**Proteome of mouse hepatocytes from lobule layer 1 of 8, sorted by CD73 and E-cadherin (1 to 245 of 2943)**

Hepatocytes along the liver lobule's axis from the portal vein to the central vein specialise in different metabolic tasks, a pattern called zonation. Here mouse hepatocytes were sorted by flow cytometry into eight layers using two surface markers with opposite gradients: CD73, which is higher towards the central vein, and E-cadherin, which is higher towards the portal side. This page covers the cells of layer 1, profiled by label-free mass spectrometry.

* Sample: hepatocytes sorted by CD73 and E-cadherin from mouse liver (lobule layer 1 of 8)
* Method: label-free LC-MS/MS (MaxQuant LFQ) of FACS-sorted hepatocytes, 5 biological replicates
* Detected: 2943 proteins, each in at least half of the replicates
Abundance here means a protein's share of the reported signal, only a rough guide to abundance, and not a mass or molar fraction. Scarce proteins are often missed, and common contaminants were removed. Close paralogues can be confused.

Glul (Glutamine synthetase): 1.4%; Aldh2 (Aldehyde dehydrogenase, mitochondrial): 1.3%; Acaa2 (3-ketoacyl-CoA thiolase, mitochondrial): 1.3%; Atp5f1b (ATP synthase F(1) complex catalytic subunit beta, mitochondrial): 1.3%; Glud1 (Glutamate dehydrogenase 1, mitochondrial): 1.2%; Hmgcs2 (Hydroxymethylglutaryl-CoA synthase, mitochondrial): 1.2%; Ca3 (Carbonic anhydrase 3): 1.1%; Atp5f1a (ATP synthase F(1) complex subunit alpha, mitochondrial): 1.1%.
Cat (Catalase): 1.1%; Oat (Ornithine aminotransferase, mitochondrial): 1.1%; Bhmt (Betaine--homocysteine S-methyltransferase 1): 0.95%; Acox1 (Peroxisomal acyl-coenzyme A oxidase 1): 0.94%; Actb (Actin, cytoplasmic 1): 0.92%; Scp2 (Sterol carrier protein 2): 0.91%; Sardh (Sarcosine dehydrogenase, mitochondrial): 0.9%; Aldh1a1 (Aldehyde dehydrogenase 1A1): 0.89%.
Gstm1 (Glutathione S-transferase Mu 1): 0.88%; P4hb (Protein disulfide-isomerase): 0.86%; Hspd1 (60 kDa heat shock protein, mitochondrial): 0.8%; Mup14 (Major urinary protein 12): 0.79%; Got2 (Aspartate aminotransferase, mitochondrial): 0.75%; Rgn (Regucalcin): 0.74%; Pc (Pyruvate carboxylase, mitochondrial): 0.72%; Cyp2c29 (Cytochrome P450 2C29): 0.69%.
Adh1 (Alcohol dehydrogenase 1): 0.68%; Cyp2e1 (Cytochrome P450 2E1): 0.68%; Ces3a (Carboxylesterase 3A): 0.66%; Hadha (Trifunctional enzyme subunit alpha, mitochondrial): 0.65%; Etfa (Electron transfer flavoprotein subunit alpha, mitochondrial): 0.61%; Ces1d (Carboxylesterase 1D): 0.6%; Gsta3 (Glutathione S-transferase A3): 0.59%; Acsl1 (Long-chain-fatty-acid--CoA ligase 1): 0.58%.
Cps1 (Carbamoyl-phosphate synthase [ammonia], mitochondrial): 0.57%; Ugt1a1 (UDP-glucuronosyltransferase 1A1): 0.56%; Uox (Uricase): 0.54%; Hspa5 (Endoplasmic reticulum chaperone BiP): 0.52%; Akr1c6 (Estradiol 17 beta-dehydrogenase 5): 0.51%; Krt8 (Keratin, type II cytoskeletal 8): 0.5%; Cyb5a (Cytochrome b5): 0.49%; H4c1 (Histone H4): 0.49%.
Krt18 (Keratin, type I cytoskeletal 18): 0.49%; Hadh (Hydroxyacyl-coenzyme A dehydrogenase, mitochondrial): 0.48%; Cyp1a2 (Cytochrome P450 1A2): 0.48%; Gstm2 (Glutathione S-transferase Mu 2): 0.48%; Ahcy (Adenosylhomocysteinase): 0.47%; Aldob (Fructose-bisphosphate aldolase B): 0.47%; Acat1 (Acetyl-CoA acetyltransferase, mitochondrial): 0.45%; Mgst1 (Microsomal glutathione S-transferase 1): 0.45%.
Aldh1l1 (Cytosolic 10-formyltetrahydrofolate dehydrogenase): 0.45%; Slc25a5 (ADP/ATP translocase 2): 0.44%; Aldh6a1 (Methylmalonate-semialdehyde/malonate-semialdehyde dehydrogenase [acylating], mitochondrial): 0.42%; Eef1a1 (Elongation factor 1-alpha 1): 0.42%; Sord (Sorbitol dehydrogenase): 0.42%; Gulo (L-gulonolactone oxidase): 0.42%; Sod1 (Superoxide dismutase [Cu-Zn]): 0.4%; Hsp90b1 (Endoplasmin): 0.4%.
Mdh2 (Malate dehydrogenase, mitochondrial): 0.4%; Hsd17b4 (Peroxisomal multifunctional enzyme type 2): 0.4%; Prdx1 (Peroxiredoxin-1): 0.39%; Aldh4a1 (Delta-1-pyrroline-5-carboxylate dehydrogenase, mitochondrial): 0.39%; H3-3a/H3-5 (Histone H3.3): 0.38%; Aldh3a2 (Aldehyde dehydrogenase family 3 member A2): 0.37%; Dmgdh (Dimethylglycine dehydrogenase, mitochondrial): 0.37%; Ephx2 (Bifunctional epoxide hydrolase 2): 0.36%.
Pdia3 (Protein disulfide-isomerase A3): 0.35%; Acsm1 (Acyl-coenzyme A synthetase ACSM1, mitochondrial): 0.35%; Hadhb (Trifunctional enzyme subunit beta, mitochondrial): 0.35%; Cyp3a11 (Cytochrome P450 3A11): 0.34%; Acaa1b (3-ketoacyl-CoA thiolase B, peroxisomal): 0.33%; Fmo5 (Flavin-containing monooxygenase 5): 0.33%; Ugt2b17 (UDP-glucuronosyltransferase 2B17): 0.32%; Ehhadh (Peroxisomal bifunctional enzyme): 0.31%.
Etfb (Electron transfer flavoprotein subunit beta): 0.3%; Hpd (4-hydroxyphenylpyruvate dioxygenase): 0.29%; H2bc4/H2bc9/H2bc18/… (Histone H2B type 1-C/E/G): 0.29%; Hspa8 (Heat shock cognate 71 kDa protein): 0.29%; Ldha (L-lactate dehydrogenase A chain): 0.28%; Sdha (Succinate dehydrogenase [ubiquinone] flavoprotein subunit, mitochondrial): 0.28%; Acsf2 (Medium-chain acyl-CoA ligase ACSF2, mitochondrial): 0.27%; Fabp1 (Fatty acid-binding protein, liver): 0.27%.
Por (NADPH--cytochrome P450 reductase): 0.27%; Rdh7 (Retinol dehydrogenase 7): 0.27%; Gstp1/Gstp2 (Glutathione S-transferase P 1): 0.27%; Hspa9 (Stress-70 protein, mitochondrial): 0.27%; Idh1 (Isocitrate dehydrogenase [NADP] cytoplasmic): 0.26%; Tst (Thiosulfate sulfurtransferase): 0.26%; Cyp2d26 (Cytochrome P450 2D26): 0.26%; Otc (Ornithine transcarbamylase, mitochondrial): 0.26%.
Acadl (Long-chain specific acyl-CoA dehydrogenase, mitochondrial): 0.26%; Calr (Calreticulin): 0.26%; Cyp2c54 (Cytochrome P450 2C54): 0.25%; Eci1 (Enoyl-CoA delta isomerase 1, mitochondrial): 0.25%; Ces2e (Pyrethroid hydrolase Ces2e): 0.25%; Gapdh (Glyceraldehyde-3-phosphate dehydrogenase): 0.24%; Ces1f (Carboxylesterase 1F): 0.24%; Slc25a13 (Electrogenic aspartate/glutamate antiporter SLC25A13, mitochondrial): 0.24%.
Bdh1 (D-beta-hydroxybutyrate dehydrogenase, mitochondrial): 0.23%; Hspe1 (10 kDa heat shock protein, mitochondrial): 0.23%; Mttp (Microsomal triglyceride transfer protein large subunit): 0.23%; Dbi (Acyl-CoA-binding protein): 0.23%; Pygl (Glycogen phosphorylase, liver form): 0.23%; H2ac20/Hist2h2aa1 (Histone H2A type 2-C): 0.23%; Prdx6 (Peroxiredoxin-6): 0.23%; Slc27a2 (Long-chain fatty acid transport protein 2): 0.22%.
Hsd17b10 (3-hydroxyacyl-CoA dehydrogenase type-2): 0.22%; Mtarc2 (Mitochondrial amidoxime reducing component 2): 0.22%; Cyp2d10 (Cytochrome P450 2D10): 0.22%; Acadvl (Very long-chain specific acyl-CoA dehydrogenase, mitochondrial): 0.22%; Ugt2b1 (UDP-glucuronosyltransferase): 0.21%; Abcd3 (ATP-binding cassette sub-family D member 3): 0.21%; Alb (Albumin): 0.21%; Etfdh (Electron transfer flavoprotein-ubiquinone oxidoreductase, mitochondrial): 0.21%.
Fah (Fumarylacetoacetase): 0.21%; Idh2 (Isocitrate dehydrogenase [NADP], mitochondrial): 0.21%; Eno1 (Alpha-enolase): 0.2%; Acadm (Medium-chain specific acyl-CoA dehydrogenase, mitochondrial): 0.2%; Pah (Phenylalanine-4-hydroxylase): 0.2%; Hsp90ab1 (Heat shock protein HSP 90-beta): 0.2%; Ces2c (Acylcarnitine hydrolase): 0.2%; Echs1 (Enoyl-CoA hydratase, mitochondrial): 0.19%.
Uqcrc1 (Cytochrome b-c1 complex subunit 1, mitochondrial): 0.19%; Aldh7a1 (Alpha-aminoadipic semialdehyde dehydrogenase): 0.19%; Glyat (Glycine N-acyltransferase): 0.19%; Ephx1 (Epoxide hydrolase 1): 0.19%; Gm20425: 0.19%; Acads (Short-chain specific acyl-CoA dehydrogenase, mitochondrial): 0.18%; Selenbp2 (Methanethiol oxidase): 0.18%; Ivd (Isovaleryl-CoA dehydrogenase, mitochondrial): 0.18%.
Aco2 (Aconitate hydratase, mitochondrial): 0.18%; Cyp27a1 (Sterol 26-hydroxylase, mitochondrial): 0.18%; Ugt2b34 (UDP-glucuronosyltransferase): 0.18%; Cox5a (Cytochrome c oxidase subunit 5A, mitochondrial): 0.18%; Atp5po (ATP synthase peripheral stalk subunit OSCP, mitochondrial): 0.18%; Phb1 (Prohibitin 1): 0.18%; Abat (4-aminobutyrate aminotransferase, mitochondrial): 0.18%; Phb2 (Prohibitin-2): 0.18%.
Hmgcl (Hydroxymethylglutaryl-CoA lyase, mitochondrial): 0.17%; Gcdh (Glutaryl-CoA dehydrogenase, mitochondrial): 0.17%; Atp5pd (ATP synthase peripheral stalk subunit d, mitochondrial): 0.17%; Inmt (Indolethylamine N-methyltransferase): 0.17%; Bphl (Serine hydrolase BPHL): 0.17%; Decr1 (2,4-dienoyl-CoA reductase [(3E)-enoyl-CoA-producing], mitochondrial): 0.17%; Pdia4 (Protein disulfide-isomerase A4): 0.17%; Comt (Catechol O-methyltransferase): 0.16%.
Ak2 (Adenylate kinase 2, mitochondrial): 0.16%; Hnrnpa2b1 (Heterogeneous nuclear ribonucleoproteins A2/B1): 0.16%; Fmo1 (Flavin-containing monooxygenase 1): 0.16%; Ces2a (Pyrethroid hydrolase Ces2a): 0.16%; Cyp4a12a (Cytochrome P450 4A12A): 0.16%; Hacl1 (2-hydroxyacyl-CoA lyase 1): 0.16%; Uqcrc2 (Cytochrome b-c1 complex subunit 2, mitochondrial): 0.15%; Vcp (Transitional endoplasmic reticulum ATPase): 0.15%.
Cs (Citrate synthase, mitochondrial): 0.15%; Akr1a1 (Aldo-keto reductase family 1 member A1): 0.15%; Atp5pb (ATP synthase peripheral stalk subunit b, mitochondrial): 0.15%; Gstz1 (Maleylacetoacetate isomerase): 0.15%; Gnmt (Glycine N-methyltransferase): 0.15%; Mdh1 (Malate dehydrogenase, cytoplasmic): 0.15%; Eef2 (Elongation factor 2): 0.15%; Atp5c1 (ATP synthase subunit gamma): 0.14%.
Gpx1 (Glutathione peroxidase 1): 0.14%; Fasn (Fatty acid synthase): 0.14%; Cyp2c50 (Cytochrome P450 2C50): 0.14%; Prodh (Proline dehydrogenase 1, mitochondrial): 0.14%; Suclg2 (Succinate--CoA ligase [GDP-forming] subunit beta, mitochondrial): 0.14%; Hgd (Homogentisate 1,2-dioxygenase): 0.14%; Cpt2 (Carnitine O-palmitoyltransferase 2, mitochondrial): 0.14%; Chdh (Choline dehydrogenase, mitochondrial): 0.13%.
Shmt2 (Serine hydroxymethyltransferase, mitochondrial): 0.13%; Agl (Glycogen debranching enzyme): 0.13%; Fh (Fumarate hydratase, mitochondrial): 0.13%; Gpd1 (Glycerol-3-phosphate dehydrogenase [NAD(+)], cytoplasmic): 0.13%; Fbp1 (Fructose-1,6-bisphosphatase 1): 0.13%; Mat1a (S-adenosylmethionine synthase isoform type-1): 0.13%; Tmt1b (Thiol S-methyltransferase TMT1B): 0.13%; Pgrmc1 (Membrane-associated progesterone receptor component 1): 0.12%.
Cltc (Clathrin heavy chain 1): 0.12%; Tkt (Transketolase): 0.12%; Prdx5 (Peroxiredoxin-5, mitochondrial): 0.12%; Pgk1 (Phosphoglycerate kinase 1): 0.12%; Aifm1 (Apoptosis-inducing factor 1, mitochondrial): 0.12%; Cyb5r3 (NADH-cytochrome b5 reductase 3): 0.12%; Cyp2d9 (Cytochrome P450 2D9): 0.12%; Agxt2 (Alanine--glyoxylate aminotransferase 2, mitochondrial): 0.12%.
Ldhd (Probable D-lactate dehydrogenase, mitochondrial): 0.12%; Ppia (Peptidyl-prolyl cis-trans isomerase A): 0.12%; Tufm (Elongation factor Tu, mitochondrial): 0.12%; Aadac (Arylacetamide deacetylase): 0.12%; Suclg1 (Succinate--CoA ligase [ADP/GDP-forming] subunit alpha, mitochondrial): 0.12%; Haao (3-hydroxyanthranilate 3,4-dioxygenase): 0.12%; Suox (Sulfite oxidase, mitochondrial): 0.11%; Nipsnap1 (Protein NipSnap homolog 1): 0.11%.
Ugt2b36 (UDP-glucuronosyltransferase): 0.11%; Aldh9a1 (4-trimethylaminobutyraldehyde dehydrogenase): 0.11%; Slc27a5 (Long-chain fatty acid transport protein 5): 0.11%; Adk (Adenosine kinase): 0.11%; Maob (Amine oxidase [flavin-containing] B): 0.11%; Dld (Dihydrolipoyl dehydrogenase, mitochondrial): 0.11%; Pgm1 (Phosphoglucomutase-1): 0.11%; Sod2 (Superoxide dismutase [Mn], mitochondrial): 0.11%.
Lap3 (Cytosol aminopeptidase): 0.11%; Tpi1 (Triosephosphate isomerase): 0.11%; Cycs (Cytochrome c, somatic): 0.11%; Dhrs1 (Dehydrogenase/reductase SDR family member 1): 0.11%; Cyp2c67 (Cytochrome P450, family 2, subfamily c, polypeptide 67): 0.11%; Nudt7 (Peroxisomal coenzyme A diphosphatase NUDT7): 0.1%; Ugt2a3 (UDP-glucuronosyltransferase 2A3): 0.1%; Rpn1 (Dolichyl-diphosphooligosaccharide--protein glycosyltransferase subunit 1): 0.1%.
Cpox (Oxygen-dependent coproporphyrinogen-III oxidase, mitochondrial): 0.1%; Nme2 (Nucleoside diphosphate kinase B): 0.1%; Rdx (Radixin): 0.1%; Adh5 (Alcohol dehydrogenase class-3): 0.099%; Pon1 (Serum paraoxonase/arylesterase 1): 0.099%; Atp11c (Phospholipid-transporting ATPase 11C): 0.099%; Ces1 (Liver carboxylesterase 1): 0.098%; Pipox (Peroxisomal sarcosine oxidase): 0.098%.
Mtco2 (Cytochrome c oxidase subunit 2): 0.098%; Vdac1 (Non-selective voltage-gated ion channel VDAC1): 0.097%; Ndufa4 (Cytochrome c oxidase subunit NDUFA4): 0.095%; Isoc2a (Isochorismatase domain-containing protein 2A): 0.095%; Ass1 (Argininosuccinate synthase): 0.095%; Rpl6 (Large ribosomal subunit protein eL6): 0.094%; Amacr (Alpha-methylacyl-CoA racemase): 0.094%; Dbt (Lipoamide acyltransferase component of branched-chain alpha-keto acid dehydrogenase complex, mitochondrial): 0.093%.
Hibadh (3-hydroxyisobutyrate dehydrogenase, mitochondrial): 0.093%; Cox6b1 (Cytochrome c oxidase subunit 6B1): 0.093%; Rrbp1 (Ribosome-binding protein 1): 0.092%; Cyb5b (Cytochrome b5 type B): 0.092%; Tubb4b/Tubb4a (Tubulin beta-4B chain): 0.092%; Gstk1 (Glutathione S-transferase kappa 1): 0.091%; Immt (MICOS complex subunit Mic60): 0.091%; Cox4i1 (Cytochrome c oxidase subunit 4 isoform 1, mitochondrial): 0.09%.
Iqgap2 (Ras GTPase-activating-like protein IQGAP2): 0.089%; Esd (S-formylglutathione hydrolase): 0.089%; Akr1c14 (3-alpha-hydroxysteroid dehydrogenase type 1): 0.089%; Rpl4 (Large ribosomal subunit protein uL4): 0.088%; Hsd3b5 (NADPH-dependent 3-keto-steroid reductase Hsd3b5): 0.088%; Rps3a (Small ribosomal subunit protein eS1): 0.088%; Ganab (Neutral alpha-glucosidase AB): 0.088%; Ndufs1 (NADH-ubiquinone oxidoreductase 75 kDa subunit, mitochondrial): 0.088%.
Lonp1 (Lon protease homolog, mitochondrial): 0.087%; Nnt (NAD(P) transhydrogenase, mitochondrial): 0.086%; Aco1 (Cytoplasmic aconitate hydratase): 0.086%; Hyou1 (Hypoxia up-regulated protein 1): 0.086%; Mthfd1 (C-1-tetrahydrofolate synthase, cytoplasmic): 0.085%.

Glutamine synthetase tops the list, and ornithine aminotransferase, Cyp2e1 and Cyp1a2 are also abundant. These are classic markers of the hepatocytes that ring the central vein, so layer 1 is the pericentral end of the sorted series. Mitochondrial, peroxisomal and drug-metabolising enzymes dominate the rest of the list, as expected for hepatocytes.